## Etv6 (ETS variant transcription factor 6) in Rattus norvegicus

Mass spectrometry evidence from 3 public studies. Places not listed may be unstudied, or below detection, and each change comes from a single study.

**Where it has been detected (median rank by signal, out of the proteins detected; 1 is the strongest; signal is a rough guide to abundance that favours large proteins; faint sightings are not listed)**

* glomerulus [#3600 of 6200 (1 study)]
* kidney tubules [#3700 of 5900 (1 study)]
* INS-1E cells [#5900 of 10000 (1 study)]

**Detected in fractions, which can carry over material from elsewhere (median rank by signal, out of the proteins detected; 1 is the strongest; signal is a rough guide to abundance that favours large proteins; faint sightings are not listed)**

* INS-1E cells, nucleus [#2100 of 9300 (1 study)]

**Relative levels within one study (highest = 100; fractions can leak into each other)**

* fractions of INS-1E cells: nucleus 100, whole 13, cytoplasm 8, membranes 8

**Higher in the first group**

* NHE6 knockout vs wild type — hippocampus of 8.5-month-old male rats — 1.3× (n=7)

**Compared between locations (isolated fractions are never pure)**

* nucleus vs total lysate — Rattus norvegicus INS-1E cells — 7.2× higher (n=3)